== Pleckstrin homology-like domain family B member 3 (PHLDB3), Homo sapiens ==

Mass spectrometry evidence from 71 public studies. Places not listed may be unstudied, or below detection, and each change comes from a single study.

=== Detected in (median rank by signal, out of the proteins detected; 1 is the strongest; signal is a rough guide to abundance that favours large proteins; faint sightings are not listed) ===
- HEK293 Flp-In cells	no. 1900 of 8400 (1 study)
- stratum corneum	no. 1400 of 3500 (1 study)
- placenta barrier model	no. 2100 of 7000 (1 study)
- esophagus	no. 2000 of 4700 (2 studies, 1500 to 2500)
- LS174T cells	no. 2600 of 6000 (1 study)
- head and neck squamous cell carcinoma tumor	no. 3300 of 9200 (1 study)
- skin	no. 2200 of 3400 (1 study)
- LS180 cells	no. 4200 of 11000 (1 study)
- HCT116 cells	no. 4200 of 8300 (3 studies, 2400 to 5300)
- MDA-MB-468 cells	no. 4300 of 8800 (2 studies, 3600 to 4900)
- T-REx-293 cells	no. 4300 of 8900 (1 study)
- VCaP cells	no. 3900 of 7100 (1 study)
- Flp-In T-REx 293 cells	no. 4300 of 8300 (1 study)
- SK-MEL-28 cells	no. 5000 of 11000 (1 study)
- mammary xenograft tumor (Homo sapiens with Mus musculus)	no. 4500 of 8100 (1 study)
- breast tumor	no. 4200 of 6700 (1 study)
- cancer cell lines	no. 4400 of 7300 (1 study)
- organotypic epidermis	no. 4200 of 6700 (1 study)
- HEK293 cells	no. 4700 of 8000 (6 studies, 1300 to 5900)
- VL-17A cells	no. 4100 of 6100 (1 study)
- NCI-H929 cells	no. 4900 of 8500 (1 study)
- 1321N1 cells	no. 5500 of 11000 (1 study)
- BT-474 cells	no. 4800 of 8000 (2 studies, 3000 to 6600)
- skin organoid epidermis	no. 4600 of 7100 (1 study)
- Jurkat cells	no. 4800 of 7700 (1 study)
- mesenchymal stem cells	no. 4600 of 6800 (1 study)
- HEK293T cells	no. 4900 of 7600 (1 study)
- MCF-7 cells	no. 5200 of 7800 (3 studies, 2900 to 6000)
- embryoid bodies	no. 5900 of 8900 (1 study)
- lentoid bodies	no. 6000 of 8700 (1 study)
- Merkel cell carcinoma xenograft tumor (Homo sapiens with Mus musculus)	no. 7200 of 11000 (1 study)

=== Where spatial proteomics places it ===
- cytosol	NCI-H2009 cells, NCI-H727 cells

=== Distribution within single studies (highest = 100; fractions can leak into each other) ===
- endometrium cancer cell lines 100, upper aerodigestive tract cancer cell lines 41, stomach cancer cell lines 38, esophagus cancer cell lines 35, down to biliary tract cancer cell lines 18
- HCC1419 cells 100, HCC1143 cells 54, HCC38 cells 43, MCF7 cells 39, down to MDA-MB-157 cells 24
- MDA-MB-453 cells 100, MDA-MB-468 cells 91, HCC1937 cells 73, HCC1599 cells 48, down to HCC2157 cells 34
- A3 cells 100, Jurkat cells 85, HPB-ALL cells 63, MOLT-3 cells 62, down to 697 cells 15

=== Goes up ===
- riboflavin-deficient vs 1 µM riboflavin medium, 144 h — human A375 melanoma cells — 1.6x (n=5)
- EBV infection (2 days) vs uninfected — primary B cells isolated from human peripheral blood and cultured — 2.4x (n=3)
- EBV infection (4 days) vs uninfected — primary B cells isolated from human peripheral blood and cultured — 2.5x (n=3)
- EBV infection (7 days) vs uninfected — primary B cells isolated from human peripheral blood and cultured — 2.3x (n=3)
- EBV infection (14 days) vs uninfected — primary B cells isolated from human peripheral blood and cultured — 1.8x (n=3)
- alpha variant SARS-CoV-2 (7 days) vs not infected — human Calu-3 lung adenocarcinoma cells — 1.5x (n=3)
- covalent PIN1 inhibitor CL41 vs DMSO — cultured human cells — 1.6x (n=2)
- covalent PIN1 inhibitor CL71 vs DMSO — cultured human cells — 1.6x (n=2)
- embryoid body differentiation vs undifferentiated stem cells — embryoid bodies differentiated from human HS980 embryonic stem cells vs human HS980 embryonic stem cells — 2.6x (n=3)
- 5 µM FRB56 vs untreated — patient-derived GNS166 glioma stem cells cultured as adherent neural stem cell cultures — 1.6x (n=4)
- KRAS G12D vs wild-type KRAS expression — human HEK293 Flp-In T-REx cells with tetracycline-induced KRAS-APEX2 fusion — 1.7x (n=3)
- E326K GCase overexpression vs empty vector — human Flp-In T-REx HEK293 cells inducibly expressing V5-FLAG-tagged GCase or empty vector — 1.4x (n=2)
- SDHA knockout vs control — human HEK293 cells — 1.8x (n=3)
- elesclomol with CuCl2 vs vehicle (DMSO) — human HT-1080 fibrosarcoma cells — 1.5x (n=3)
- day 17 of differentiation vs day 0 — human induced pluripotent stem cells differentiated into keratinocytes in culture — 2.8x (n=5)
- day 7 of differentiation vs day 0 iPSCs — human Ff-I01 iPSCs differentiated into hepatocyte-like cells in 2D culture — 1.4x (n=3)
- day 9 of differentiation vs day 0 iPSCs — human Ff-I01 iPSCs differentiated into hepatocyte-like cells in 2D culture — 1.6x (n=3)
- day 11 of differentiation vs day 0 iPSCs — human Ff-I01 iPSCs differentiated into hepatocyte-like cells in 2D culture — 2.2x (n=3)
- day 13 of differentiation vs day 0 iPSCs — human Ff-I01 iPSCs differentiated into hepatocyte-like cells in 2D culture — 4.2x (n=3); this study has 2 more such comparisons
- activation for 6 h vs unstimulated — human Jurkat T cells — 1.6x (n=3)
- compound T (48 h) vs DMSO — human LNCaP cells — 1.6x (n=3)
- long-term estrogen-deprived (LTED) cells in their own estrogen-free medium vs parental cells in normal medium — human MCF7 breast cancer cells — 1.8x (n=3)
- long-term estrogen deprivation vs parental regular medium — human MCF7 breast cancer cells — 2x (n=3)
- talazoparib (50 nM, 48 h) vs DMSO — human MEL202 uveal melanoma cells with SF3B1 R625G mutation — 1.4x (n=3)
- 500 nM brequinar (7 days) vs DMSO — human PaTu-8902 pancreatic cancer cells — 1.7x (n=3)
- 5 uM brequinar (7 days) vs DMSO — human PaTu-8902 pancreatic cancer cells — 2.8x (n=3)
- β-boswellic acid (50 µM, 48 h) vs untreated — human PC-3 prostate cancer cells — 3.4x (n=3)
- CTCF degradation by IAA (24 h) vs untreated — human SEM B-cell acute lymphoblastic leukemia cells carrying an auxin-inducible degron on CTCF — 1.4x (n=3)
- CTCF degradation by IAA (48 h) vs untreated — human SEM B-cell acute lymphoblastic leukemia cells carrying an auxin-inducible degron on CTCF — 1.4x (n=3)
- differentiation for 10 days vs undifferentiated, wild type — human SH-SY5Y neuroblastoma cells — quantified only in WT differentiated 10 (n=3)
- hypoxia vs normoxia, both at pH 6.4 — human SW1222 colorectal cancer cells — 1.9x (n=3)
- acidic pH 6.4 vs pH 7.4, both in hypoxia — human SW1222 colorectal cancer cells — 1.6x (n=3)
- 1 nM R1881 for 14 h vs DMSO — human VCaP prostate cancer cells after 2 days in hormone-deprived medium — 1.7x (n=3)
- 1 nM R1881 for 28 h vs DMSO — human VCaP prostate cancer cells after 2 days in hormone-deprived medium — 1.8x (n=3)

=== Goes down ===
- COX6B1 knockout vs wild type — human HEK293 cells — 2.3x (n=3)
- passage 0 vs day 17 of differentiation — human induced pluripotent stem cells differentiated into keratinocytes in culture — 2.5x (n=5)
- chronic BRAF-inhibitor resistant vs parental, both DMSO-treated — human K029A melanoma cells — 2.9x (n=3)
- co-culture with neural progenitor cells vs spheroids alone — human MCF-7 breast cancer cells FACS-sorted from 3D spheroids — 1.4x (n=4)
- M1 polarization (LPS + IFN-gamma) vs M2 polarization (IL-4 + IL-13) — in vitro polarized macrophages derived from blood monocytes of healthy donors — quantified only in M2 macrophages (n=3)
- ALKAL2 with lorlatinib vs ALKAL2 alone, 24 h — human NB1 neuroblastoma cells — 1.4x (n=2)
- 10 µM TCBPA vs DMSO (8 days) — in vitro differentiated human SGBS adipocytes — 1.8x (n=4)

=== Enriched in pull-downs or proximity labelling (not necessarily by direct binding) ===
- GFP-TRIB3 pull-down vs GFP alone — anti-GFP pull-downs from human HEK293T cells transiently expressing GFP-fusion proteins — 9.9x (n=3)
- GFP-TRIB3 N-terminal deletion pull-down vs GFP alone — anti-GFP pull-downs from human HEK293T cells transiently expressing GFP-fusion proteins — 18x (n=3)
- GFP-TRIB3 C-terminal deletion pull-down vs GFP alone — anti-GFP pull-downs from human HEK293T cells transiently expressing GFP-fusion proteins — 13x (n=3)
- GFP-TRIB2 pull-down vs GFP alone — anti-GFP pull-downs from human HEK293T cells transiently expressing GFP-fusion proteins — 5x (n=3)
- lysosomal APEX2 (LAMP1) vs cytosolic APEX2 (NES) — streptavidin pull-downs of APEX2-biotinylated proteins from human HEK293T cells — 3x (n=3)
- BBS6-GFP pull-down vs GFP alone — anti-GFP pull-downs from human HEK293T cells transfected with GFP constructs — quantified only in BBS6 bait (n=4)
- EPHA2-BirA*-FLAG BioID vs YFP-BirA*-FLAG control — streptavidin pull-downs from human HEK293 T-REx cells expressing BirA*-FLAG fusions, induced with tetracycline and treated with biotin — quantified only in EPHA2 BioID (n=3)

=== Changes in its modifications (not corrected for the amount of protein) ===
- T499 phosphorylation (Q6NSJ2): 10% serum (10 min) vs untreated — human HepG2 cells — 3.4x higher (n=4)